== Bacillus subtilis Adenylosuccinate lyase (purB) [P12047] ==

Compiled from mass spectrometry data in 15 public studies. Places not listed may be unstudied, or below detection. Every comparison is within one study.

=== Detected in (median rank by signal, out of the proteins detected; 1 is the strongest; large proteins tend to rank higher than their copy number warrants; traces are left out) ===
  pellicle biofilm: #65 of 2500 (1 study)
  spores and germinating cells: #180 of 1500 (1 study)
  cultured cells: #310 of 1600 (9 studies, middle half 160 to 510)
  spores: #320 of 1500 (2 studies, 120 to 520)

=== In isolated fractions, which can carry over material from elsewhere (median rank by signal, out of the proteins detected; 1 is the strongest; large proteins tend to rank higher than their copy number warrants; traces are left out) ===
  cultured cells, cytosol: #150 of 930 (2 studies, 55 to 240)
  cultured cells, soluble fraction: #380 of 1700 (1 study)

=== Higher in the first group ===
  Bacillus subtilis 168 cells grown in LB; transition phase vs late exponential phase, ymcA deletion: 1.6x (n=4)
  pellicle biofilm of Bacillus subtilis NCIB 3610; 20 h vs 8 h of biofilm growth: 2.1x (n=3)

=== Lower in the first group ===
  Bacillus subtilis PY79 cells with clean deletion of rsbRA-rsbS and all other stressosome components; 3% ethanol (60 min) vs untreated, in stressosome deletion strain: 1.8x (n=3)
  Bacillus subtilis PY79 cells with stop codons in rsbRA and rsbS and deletion of other stressosome components; 3% ethanol (60 min) vs untreated, in rsbRA/rsbS stop-codon strain: 1.8x (n=3)
  Bacillus subtilis 168 cells grown in LB; ymcA deletion vs (p)ppGpp0 parent, late exponential phase: 1.5x (n=4)